# Homo sapiens StAR-related lipid transfer protein 5 (STARD5)

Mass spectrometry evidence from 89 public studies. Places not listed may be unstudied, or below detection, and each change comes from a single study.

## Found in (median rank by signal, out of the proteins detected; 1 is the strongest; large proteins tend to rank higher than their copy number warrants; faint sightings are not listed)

skull: #280 of 3300 (1 study)
cancer-associated fibroblasts: #840 of 6400 (1 study)
stratum corneum: #840 of 3500 (1 study)
skin organoid epidermis: #1800 of 7100 (1 study)
epidermis of skin equivalent: #1400 of 3700 (1 study)
organotypic epidermis: #2200 of 6700 (1 study)
coronary artery smooth muscle cells: #1900 of 4000 (1 study)
tumor interstitial fluid: #1500 of 2200 (1 study)
primary hepatocytes: #2300 of 5400 (2 studies, 2300 to 2400)
hepatocytes: #2000 of 3800 (4 studies, 1800 to 2300)
head and neck squamous cell carcinoma tumor: #3100 of 9200 (1 study)
keratinocytes: #2400 of 4900 (1 study)
MM.1S cells: #2600 of 5400 (7 studies, 2300 to 3800)
HaCaT cells (Homo sapiens with Human alphaherpesvirus 1): #2900 of 6600 (1 study)
bone marrow plasma cells: #2500 of 4900 (2 studies, 1000 to 4000)
liver: #2500 of 4900 (13 studies, middle half 2300 to 3200)
jejunal enterocytes: #2900 of 6200 (1 study)
urothelial cells: #3200 of 7500 (1 study)
skin: #2600 of 4500 (4 studies, 2300 to 3600)
jejunal mucosa: #3100 of 6400 (1 study)
colon: #2600 of 4600 (2 studies, 2300 to 3000)
urothelial cells (Homo sapiens with BK polyomavirus): #3400 of 7500 (1 study)
dermal fibroblasts: #3300 of 6700 (2 studies, 3100 to 3400)
2-cell embryo: #3200 of 6100 (1 study)
bronchial epithelial cells: #3100 of 5500 (1 study)
skin fibroblasts: #3500 of 7300 (2 studies, 2700 to 4400)
germinal vesicle oocytes: #3200 of 6000 (1 study)
colorectal tumor: #4200 of 10000 (1 study)
mammary xenograft tumor (Homo sapiens with Mus musculus): #3900 of 8100 (1 study)
rectal cancer: #2800 of 4000 (1 study)
bronchial epithelial cells (Homo sapiens with Severe acute respiratory syndrome-related coronavirus): #3300 of 5400 (1 study)
gingival fibroblasts (Homo sapiens with Human alphaherpesvirus 1): #3500 of 5200 (1 study)
JJN-3 cells: #4400 of 8400 (1 study)
HaCaT cells: #4000 of 6600 (3 studies, 1100 to 4000)
cancer cell lines: #4100 of 6600 (1 study)
bronchial epithelial cells (Homo sapiens with Severe acute respiratory syndrome coronavirus 2): #3700 of 5400 (1 study)
GP2d cells: #4100 of 6700 (1 study)
monocyte-derived macrophages: #3900 of 5800 (1 study)
colon goblet cells: #4300 of 6800 (1 study)
cultured adipocytes: #4100 of 6000 (1 study)
liver endothelial cells: #4900 of 8400 (1 study)
HEK293 cells: #4900 of 8200 (1 study)
intestinal organoid monolayers (Homo sapiens with microbial community): #4300 of 6300 (1 study)
intestinal organoid monolayers: #4400 of 6300 (1 study)
HMy2.C1R cells: #4800 of 7700 (1 study)
colon organoids: #4900 of 7400 (1 study)
SW1463 cells: #5400 of 8600 (1 study)
pancreatic tumor: #5100 of 7600 (1 study)
LS180 cells: #6200 of 11000 (1 study)
SK-MEL-28 cells: #7300 of 11000 (1 study)

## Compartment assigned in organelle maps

cytosol, including cytoskeleton: MCF7 cells, U251 cells
cytosol: HEK293 cells, SGBS preadipocytes
nucleus: SGBS adipocytes

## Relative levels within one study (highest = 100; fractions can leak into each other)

LCC2 cells 100, MCF7 cells 84, SK-BR-3 cells 80, HCC1954 cells 46, down to HCC1187 cells 20
T47D cells 100, HCC1419 cells 53, MDA-MB-157 cells 46, BT-20 cells 44, down to CAL-51 cells 13
MDA-MB-453 cells 100, HCC1937 cells 73, SUM185PE cells 60, HCC1599 cells 50, down to BT-549 cells 37
CCRF-SB cells 100, MOLT-17 cells 95, MOLT-16 cells 84, TALL-104 cells 79, down to 697 cells 8

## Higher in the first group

human A431 epidermoid carcinoma cells; gefitinib (24 h) vs untreated, both with control siRNA: 1.4× (n=3)
human A431 epidermoid carcinoma cells; gefitinib (48 h) vs untreated, both with control siRNA: 1.7× (n=3)
human stem cell-derived lung alveolar type II epithelial cells; nsp15 H235A EndoU mutant vs wild-type SARS-CoV-2 (72 h): quantified only in H235A 72h (n=3)
human stem cell-derived lung alveolar type II epithelial cells; nsp15 K290A EndoU mutant vs wild-type SARS-CoV-2 (72 h): quantified only in K290A 72h (n=3)
differentiated epithelial cells of human colon organoids grown in vitro vs stem cells of human colon organoids grown in vitro; differentiated cells vs stem cells: 2.3× (n=3)
human HaCaT keratinocyte cell pellets; IL-1β vs vehicle control: 2.6× (n=5)
NP-40-insoluble fraction of human IMR90 lung fibroblasts; replicative senescent vs proliferative, both ATP-supplemented: 2× (n=4)
NP-40-soluble fraction of human IMR90 lung fibroblasts; replicative senescent vs proliferative: 1.8× (n=4)
NP-40-soluble fraction of human IMR90 lung fibroblasts; replicative senescent vs proliferative, both ATP-supplemented: 1.6× (n=4)
total lysate of human IMR90 lung fibroblasts; replicative senescent vs proliferative: 1.9× (n=4)
proliferative early-passage human IMR90 lung fibroblasts; Inflachromene (5 days) vs untreated: 1.8× (n=3)
proliferative early-passage human IMR90 lung fibroblasts; serum starvation (0.01% FBS, 1 day) vs complete medium: 2.2× (n=3)
human IMR90 lung fibroblasts; replicative senescence vs proliferative cells: 3× (n=4)
human IMR90 lung fibroblasts; replicative senescence vs proliferative: 1.8× (n=4)
human IMR90 lung fibroblasts; replicative senescence vs proliferative, both treated with 8 uM Bortezomib for 4 h: 1.6× (n=4)
human induced pluripotent stem cells differentiated into keratinocytes in culture; day 17 of differentiation vs day 0: 19× (n=5)
early-stage non-small cell lung cancer tumours; squamous cell carcinoma vs adenocarcinoma: 1.6× (n=32)
human MM.1S multiple myeloma cells; YKL-06-102 (24 h) vs DMSO: 1.4× (n=2)
human N/TERT keratinocytes grown on fibronectin-coated dishes for 96 h; HPV8 E7 expression vs empty vector: 2.4× (n=6)
human PANC-1 pancreatic cancer cells; RMC-7977 (168 h) vs DMSO: 5.4× (n=3)
human RC-K8 lymphoma cell clones; ZNF217 knockout vs wild type: 1.5× (n=4)

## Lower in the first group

human 22Rv1 prostate cancer cells vs human RWPE-1 benign prostate epithelial cells; 22Rv1 prostate cancer cells vs benign RWPE-1 cells, both in MEM: quantified only in RWPE-1 MEM (n=3)
primary B cells isolated from human peripheral blood and cultured; EBV infection (14 days) vs uninfected: 1.9× (n=3)
primary normal human bronchial epithelial cells (NHBE) grown in culture; SARS-CoV-2 infection vs mock, both vehicle-treated: 1.6× (n=6)
adipocytes differentiated in culture from stromal vascular fraction cells of human subcutaneous adipose tissue; rosiglitazone vs solvent control: 1.9× (n=7)
immortalized human KM155C25 skeletal muscle satellite cells; differentiation day 3 (72 h) vs proliferating myoblasts (day -1): 1.3× (n=3)
immortalized human KM155C25 skeletal muscle satellite cells; differentiation day 4 (96 h) vs proliferating myoblasts (day -1): 1.4× (n=3)
liver tissue from patients with hepatocellular carcinoma; hepatocellular carcinoma tumor vs adjacent non-tumor tissue: 4.8× (n=124)
immune cell-depleted cell pellets (tumor, hepatocyte and stromal cells) from liver tissue of patients with hepatocellular carcinoma; hepatocellular carcinoma tumor vs adjacent non-tumorous liver: 2.4× (n=29)
human LNCaP prostate cancer cells vs human RWPE-1 benign prostate epithelial cells; LNCaP prostate cancer cells vs benign RWPE-1 cells, both in MEM: 4.8× (n=3)
human PC3 prostate cancer cells vs human RWPE-1 benign prostate epithelial cells; PC3 prostate cancer cells vs benign RWPE-1 cells, both in MEM: quantified only in RWPE-1 MEM (n=3)
full-thickness skin biopsies from leg wounds of healthy older adults; 2 days after wounding vs 1 day after wounding: 1.4× (n=14)

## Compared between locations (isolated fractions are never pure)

Homo sapiens; cancer-associated fibroblasts vs cancer cell lines: 6.8× higher (n=3)
Homo sapiens CD4+ T cells; membrane/organelle fraction vs cytosol, resting cells: 4.4× lower (n=3)